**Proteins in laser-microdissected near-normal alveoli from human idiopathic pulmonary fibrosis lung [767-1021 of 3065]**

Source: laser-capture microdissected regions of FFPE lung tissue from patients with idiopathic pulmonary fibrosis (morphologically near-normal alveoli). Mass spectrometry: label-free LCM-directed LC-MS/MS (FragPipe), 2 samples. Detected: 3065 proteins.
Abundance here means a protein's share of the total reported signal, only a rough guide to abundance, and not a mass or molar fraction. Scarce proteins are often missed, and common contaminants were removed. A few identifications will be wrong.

| Rank | Gene name | Amount (ppm) | Found in |
| --- | --- | --- | --- |
| 767 | HSPA4 | 110 | 2/2 |
| 768 | LTBP1 | 110 | 2/2 |
| 769 | TUBB6 | 110 | 2/2 |
| 770 | NIBAN2 | 110 | 2/2 |
| 771 | GPX1 | 110 | 2/2 |
| 772 | SNRPD2 | 110 | 2/2 |
| 773 | TFRC | 110 | 2/2 |
| 774 | SULT1A3 | 110 | 2/2 |
| 775 | COL21A1 | 110 | 2/2 |
| 776 | C4BPA | 110 | 2/2 |
| 777 | ASS1 | 110 | 2/2 |
| 778 | ENTPD1 | 110 | 2/2 |
| 779 | APOH | 110 | 2/2 |
| 780 | DBNL | 110 | 2/2 |
| 781 | RTCB | 100 | 2/2 |
| 782 | OLFML3 | 100 | 2/2 |
| 783 | EPB41L2 | 100 | 2/2 |
| 784 | VPS29 | 100 | 2/2 |
| 785 | CARHSP1 | 100 | 2/2 |
| 786 | BDH2 | 100 | 2/2 |
| 787 | NAMPT | 100 | 2/2 |
| 788 | FKBP2 | 100 | 2/2 |
| 789 | PGM2 | 100 | 2/2 |
| 790 | AK3 | 100 | 2/2 |
| 791 | TMEM43 | 100 | 2/2 |
| 792 | COL8A1 | 100 | 2/2 |
| 793 | HSD17B10 | 100 | 2/2 |
| 794 | H2BC1 | 100 | 2/2 |
| 795 | MYO1B | 100 | 2/2 |
| 796 | PSMB4 | 100 | 2/2 |
| 797 | ALAD | 100 | 2/2 |
| 798 | CLTA | 100 | 2/2 |
| 799 | GAA | 100 | 2/2 |
| 800 | PHPT1 | 100 | 2/2 |
| 801 | HDGF | 100 | 2/2 |
| 802 | LRRC59 | 100 | 2/2 |
| 803 | PRKDC | 100 | 2/2 |
| 804 | ALDH3A2 | 100 | 2/2 |
| 805 | RPL36A | 100 | 2/2 |
| 806 | ESYT2 | 100 | 2/2 |
| 807 | MNDA | 100 | 2/2 |
| 808 | COPA | 100 | 2/2 |
| 809 | CUTA | 99 | 2/2 |
| 810 | ATP6V1G1 | 99 | 2/2 |
| 811 | GSR | 99 | 2/2 |
| 812 | SQOR | 99 | 2/2 |
| 813 | RPL17 | 99 | 2/2 |
| 814 | COX6B1 | 99 | 1/2 |
| 815 | NPEPPS | 99 | 2/2 |
| 816 | ICAM1 | 99 | 2/2 |
| 817 | TUBB2A | 99 | 2/2 |
| 818 | DDX5 | 98 | 2/2 |
| 819 | SERPINF1 | 98 | 2/2 |
| 820 | NUCB1 | 98 | 2/2 |
| 821 | FABP4 | 98 | 2/2 |
| 822 | FERMT2 | 98 | 2/2 |
| 823 | PDCD6IP | 97 | 2/2 |
| 824 | GSTT1 | 97 | 2/2 |
| 825 | CALU | 97 | 2/2 |
| 826 | BOLA2 | 97 | 2/2 |
| 827 | PFN2 | 97 | 2/2 |
| 828 | AP1B1 | 96 | 2/2 |
| 829 | COPG1 | 96 | 2/2 |
| 830 | CHMP4B | 96 | 2/2 |
| 831 | LAMA4 | 96 | 2/2 |
| 832 | RAC2 | 95 | 2/2 |
| 833 | ECI1 | 95 | 2/2 |
| 834 | NDUFA2 | 95 | 2/2 |
| 835 | ECHS1 | 95 | 2/2 |
| 836 | CTSH | 95 | 2/2 |
| 837 | TMOD3 | 95 | 2/2 |
| 838 | CSRP2 | 95 | 2/2 |
| 839 | RHOC | 95 | 2/2 |
| 840 | MAPK3 | 95 | 2/2 |
| 841 | ATP5PD | 94 | 2/2 |
| 842 | PSMB9 | 94 | 2/2 |
| 843 | B2M | 94 | 2/2 |
| 844 | MUC1 | 94 | 2/2 |
| 845 | PSMC6 | 93 | 2/2 |
| 846 | CPVL | 93 | 2/2 |
| 847 | EPRS1 | 93 | 2/2 |
| 848 | STAT1 | 93 | 2/2 |
| 849 | KRAS | 93 | 2/2 |
| 850 | SORBS3 | 93 | 2/2 |
| 851 | LANCL1 | 93 | 2/2 |
| 852 | DYNLRB1 | 93 | 2/2 |
| 853 | GLIPR2 | 93 | 2/2 |
| 854 | MAPRE1 | 92 | 2/2 |
| 855 | FLNC | 92 | 2/2 |
| 856 | IMMT | 92 | 2/2 |
| 857 | TBCB | 92 | 2/2 |
| 858 | PEA15 | 91 | 2/2 |
| 859 | GYG1 | 91 | 2/2 |
| 860 | TMEM119 | 91 | 2/2 |
| 861 | PSMD11 | 91 | 2/2 |
| 862 | SRP9 | 90 | 2/2 |
| 863 | PEPD | 90 | 2/2 |
| 864 | LIMS1 | 90 | 2/2 |
| 865 | AARS1 | 90 | 2/2 |
| 866 | SPON1 | 90 | 2/2 |
| 867 | ACTR1A | 90 | 2/2 |
| 868 | ANXA7 | 90 | 2/2 |
| 869 | NAPA | 90 | 2/2 |
| 870 | UQCRFS1P1 | 90 | 2/2 |
| 871 | RALGAPA2 | 90 | 1/2 |
| 872 | ITIH4 | 90 | 2/2 |
| 873 | BLVRA | 90 | 2/2 |
| 874 | LAMTOR1 | 89 | 2/2 |
| 875 | AP2M1 | 89 | 2/2 |
| 876 | GCA | 89 | 2/2 |
| 877 | PAK2 | 89 | 2/2 |
| 878 | VCAN | 89 | 2/2 |
| 879 | CTNND1 | 89 | 2/2 |
| 880 | SSR4 | 89 | 2/2 |
| 881 | TES | 89 | 2/2 |
| 882 | HNRNPR | 88 | 2/2 |
| 883 | TJP1 | 88 | 2/2 |
| 884 | CLIC3 | 88 | 2/2 |
| 885 | NID2 | 88 | 2/2 |
| 886 | CAND1 | 88 | 2/2 |
| 887 | DDOST | 88 | 2/2 |
| 888 | CMPK1 | 88 | 2/2 |
| 889 | WARS1 | 88 | 2/2 |
| 890 | SRP14 | 88 | 2/2 |
| 891 | ASL | 88 | 2/2 |
| 892 | STMN1 | 88 | 2/2 |
| 893 | TARDBP | 88 | 2/2 |
| 894 | MYO1D | 87 | 2/2 |
| 895 | EIF4E | 87 | 2/2 |
| 896 | RPLP1 | 87 | 2/2 |
| 897 | MTHFD1 | 87 | 2/2 |
| 898 | ABI3BP | 87 | 2/2 |
| 899 | ECHDC1 | 87 | 2/2 |
| 900 | UBA6 | 87 | 2/2 |
| 901 | NAP1L4 | 87 | 2/2 |
| 902 | ME2 | 87 | 2/2 |
| 903 | SEC16A | 87 | 2/2 |
| 904 | ENSG00000282150 | 87 | 2/2 |
| 905 | AZGP1 | 86 | 2/2 |
| 906 | ATP5F1C | 86 | 2/2 |
| 907 | AGT | 86 | 2/2 |
| 908 | SEMA3B | 86 | 2/2 |
| 909 | ATP6V1E1 | 86 | 2/2 |
| 910 | DNASE2 | 86 | 2/2 |
| 911 | EDF1 | 85 | 2/2 |
| 912 | PDXK | 85 | 2/2 |
| 913 | PPA2 | 85 | 2/2 |
| 914 | ATP5PB | 85 | 2/2 |
| 915 | PYCARD | 85 | 2/2 |
| 916 | PGM5 | 85 | 2/2 |
| 917 | VASP | 85 | 2/2 |
| 918 | NIPSNAP2 | 85 | 2/2 |
| 919 | TUBB3 | 84 | 2/2 |
| 920 | HNRNPUL1 | 84 | 2/2 |
| 921 | SUCLG2 | 84 | 2/2 |
| 922 | NUMA1 | 84 | 2/2 |
| 923 | HSD17B12 | 84 | 2/2 |
| 924 | ACLY | 84 | 2/2 |
| 925 | HRG | 84 | 2/2 |
| 926 | UBE2D3 | 84 | 2/2 |
| 927 | ACP1 | 84 | 2/2 |
| 928 | CYCS | 83 | 2/2 |
| 929 | STX7 | 83 | 2/2 |
| 930 | DLAT | 83 | 2/2 |
| 931 | SUCLG1 | 83 | 2/2 |
| 932 | SLK | 82 | 2/2 |
| 933 | RAB14 | 82 | 2/2 |
| 934 | NACA | 82 | 2/2 |
| 935 | GSS | 82 | 2/2 |
| 936 | ITGA1 | 82 | 2/2 |
| 937 | SUPT16H | 82 | 2/2 |
| 938 | CTNNB1 | 81 | 2/2 |
| 939 | AIF1 | 81 | 2/2 |
| 940 | MESD | 81 | 2/2 |
| 941 | PCMT1 | 81 | 2/2 |
| 942 | PALM2AKAP2 | 81 | 2/2 |
| 943 | GPX3 | 81 | 2/2 |
| 944 | CNP | 81 | 2/2 |
| 945 | LAMB1 | 81 | 2/2 |
| 946 | CRYAB | 81 | 2/2 |
| 947 | HCLS1 | 81 | 2/2 |
| 948 | MATR3 | 80 | 2/2 |
| 949 | PARVA | 80 | 2/2 |
| 950 | C1S | 80 | 2/2 |
| 951 | AKAP12 | 80 | 2/2 |
| 952 | CDV3 | 80 | 2/2 |
| 953 | SPTB | 80 | 2/2 |
| 954 | GBE1 | 80 | 2/2 |
| 955 | CAMK2D | 79 | 2/2 |
| 956 | EIF4B | 79 | 2/2 |
| 957 | EML2 | 79 | 2/2 |
| 958 | CDC37 | 79 | 2/2 |
| 959 | TWF1 | 79 | 2/2 |
| 960 | VTA1 | 79 | 2/2 |
| 961 | ALDH7A1 | 78 | 2/2 |
| 962 | HEBP1 | 78 | 2/2 |
| 963 | TPT1 | 78 | 2/2 |
| 964 | PDHA1 | 78 | 2/2 |
| 965 | IST1 | 78 | 2/2 |
| 966 | SERBP1 | 78 | 2/2 |
| 967 | NUDC | 78 | 2/2 |
| 968 | PMVK | 78 | 2/2 |
| 969 | ARCN1 | 77 | 2/2 |
| 970 | ACO1 | 77 | 2/2 |
| 971 | AP3B1 | 77 | 2/2 |
| 972 | DDB1 | 77 | 2/2 |
| 973 | ATIC | 77 | 2/2 |
| 974 | HPCAL1 | 77 | 2/2 |
| 975 | EIF2S2 | 77 | 2/2 |
| 976 | HSD17B11 | 77 | 2/2 |
| 977 | PABPN1 | 77 | 2/2 |
| 978 | IDH3A | 77 | 2/2 |
| 979 | RBM39 | 77 | 2/2 |
| 980 | GIMAP5 | 77 | 2/2 |
| 981 | CTSC | 77 | 2/2 |
| 982 | EXOC5 | 76 | 2/2 |
| 983 | DNM1L | 76 | 2/2 |
| 984 | LEMD2 | 76 | 2/2 |
| 985 | VAPA | 76 | 2/2 |
| 986 | DECR1 | 76 | 2/2 |
| 987 | LRP1 | 76 | 2/2 |
| 988 | RNPEP | 76 | 2/2 |
| 989 | GLRX | 76 | 2/2 |
| 990 | TNKS1BP1 | 76 | 2/2 |
| 991 | SOD1 | 76 | 2/2 |
| 992 | LIMCH1 | 76 | 2/2 |
| 993 | UBA2 | 76 | 2/2 |
| 994 | FH | 76 | 2/2 |
| 995 | UBAP2L | 75 | 2/2 |
| 996 | CYB5B | 75 | 2/2 |
| 997 | GALM | 75 | 2/2 |
| 998 | SKP1 | 75 | 2/2 |
| 999 | EIF3D | 75 | 2/2 |
| 1000 | PARP1 | 75 | 2/2 |
| 1001 | PCYOX1 | 75 | 2/2 |
| 1002 | PTPA | 75 | 2/2 |
| 1003 | DPP3 | 75 | 2/2 |
| 1004 | GNAS | 75 | 2/2 |
| 1005 | EIF3F | 74 | 2/2 |
| 1006 | QDPR | 74 | 2/2 |
| 1007 | CRKL | 74 | 2/2 |
| 1008 | PFKL | 74 | 2/2 |
| 1009 | GLRX3 | 74 | 2/2 |
| 1010 | U2AF2 | 74 | 2/2 |
| 1011 | COPS2 | 74 | 2/2 |
| 1012 | TSTD1 | 73 | 2/2 |
| 1013 | TXNRD1 | 73 | 2/2 |
| 1014 | PLD3 | 73 | 2/2 |
| 1015 | MACROH2A2 | 73 | 2/2 |
| 1016 | ALDH6A1 | 73 | 2/2 |
| 1017 | AHCYL1 | 73 | 2/2 |
| 1018 | EIF4A3 | 73 | 2/2 |
| 1019 | TUBA1A | 73 | 2/2 |
| 1020 | DDX1 | 73 | 2/2 |
| 1021 | EIF3C | 73 | 2/2 |